**Fatty-acid and retinol-binding protein 1 (far-1), Caenorhabditis elegans**

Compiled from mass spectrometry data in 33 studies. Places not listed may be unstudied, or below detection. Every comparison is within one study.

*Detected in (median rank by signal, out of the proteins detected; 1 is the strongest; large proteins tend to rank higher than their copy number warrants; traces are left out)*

• whole organism [#49 of 3800 (7 studies, 18 to 310)]
• whole body [#110 of 5100 (9 studies, middle half 75 to 200)]
• dauer larva [#110 of 3100 (1 study)]
• L4 larva [#120 of 3800 (2 studies, 110 to 130)]
• whole worm [#85 of 1400 (1 study)]
• gonad [#140 of 2500 (1 study)]
• larva [#170 of 3300 (1 study)]
• intestine [#160 of 2100 (1 study)]
• germline [#99 of 720 (1 study)]
• adult worm [#190 of 2100 (1 study)]
• young adult [#250 of 3000 (4 studies, 9 to 850)]
• whole animal [#540 of 4300 (5 studies, 64 to 2500)]

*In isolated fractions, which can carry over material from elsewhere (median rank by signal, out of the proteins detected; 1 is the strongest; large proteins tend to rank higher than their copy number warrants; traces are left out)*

• whole-animal lysate, soluble fraction [#20 of 4000 (1 study)]
• larva, soluble fraction [#24 of 790 (1 study)]
• L4 larva, mitochondria [#200 of 5900 (1 study)]
• whole animal, polysomes [#220 of 2900 (1 study)]

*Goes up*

• adult day 5 vs adult day 1 [single whole adult Caenorhabditis elegans worms]: 3.4-fold (n=11)
• day 6 vs day 0, wild type [insoluble protein aggregates from Caenorhabditis elegans]: 4-fold (n=3)
• day 5 vs day 1 of adulthood, wild type [whole adult C. elegans worms]: 2.1-fold (n=4)
• day 15 vs day 1 of adulthood, wild type [whole adult C. elegans worms]: 1.7-fold (n=4)
• daf-2(e1370) vs wild type, both at day 15 of adulthood [whole adult C. elegans worms]: 1.6-fold (n=4)
• adult day 12 vs adult day 2, both control RNAi [whole adult Caenorhabditis elegans worms fed E. coli HT115]: 1.7-fold (n=5)

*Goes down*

• mobility class C vs mobility class A [single whole aged Caenorhabditis elegans worms]: 10-fold (n=10)
• mobility class C vs mobility class B [single whole aged Caenorhabditis elegans worms]: 8.2-fold (n=10)
• added Sip1 vs no added chaperone [insoluble fraction of lysate from non-synchronized hsp-17 deletion Caenorhabditis elegans heated at 37 °C]: 13-fold (n=4)
• rpn-6 RNAi vs empty vector RNAi [whole day 5 adult Caenorhabditis elegans worms]: 2.1-fold (n=3)

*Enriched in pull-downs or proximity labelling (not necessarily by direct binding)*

• GCN-1 pull-down vs N2 control [GFP-Trap pull-downs from Caenorhabditis elegans]: 12-fold (n=3)